Igkv10-94 Immunoglobulin kappa variable 10-94 in Mus musculus [A0A075B5L1]

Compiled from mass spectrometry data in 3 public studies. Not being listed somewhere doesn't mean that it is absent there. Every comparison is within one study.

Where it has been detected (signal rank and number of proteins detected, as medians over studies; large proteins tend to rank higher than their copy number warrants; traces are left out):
spleen	#5300 of 8300 (1 study)

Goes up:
12 days after Trypanosoma brucei brucei infection vs before infection, in control Black mice [blood plasma of C57BL/6 (Black) mice]: 4.5× (n=3)
12 days after Trypanosoma brucei brucei infection vs before infection, in haptoglobin-knockout mice [blood plasma of haptoglobin-knockout mice]: 8.4× (n=3)
hepatocyte Tsc1 knockout with RagA GTP vs wild type [livers of adult female mice after 24 h fasting]: 1.8× (n=4)